STAG1 (Stromal antigen 1), Chlorocebus sabaeus [A0A0D9RES5]

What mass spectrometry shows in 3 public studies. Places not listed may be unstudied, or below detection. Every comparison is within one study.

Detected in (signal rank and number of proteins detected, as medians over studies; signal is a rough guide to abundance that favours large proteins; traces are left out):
- Vero E6 cells | #1100 of 5100 (2 studies, 200 to 2000)
- Vero E6 cells (Chlorocebus sabaeus with Severe acute respiratory syndrome coronavirus 2) | #1200 of 5200 (2 studies, 420 to 1900)
- COS-7 cells | #2200 of 7900 (1 study)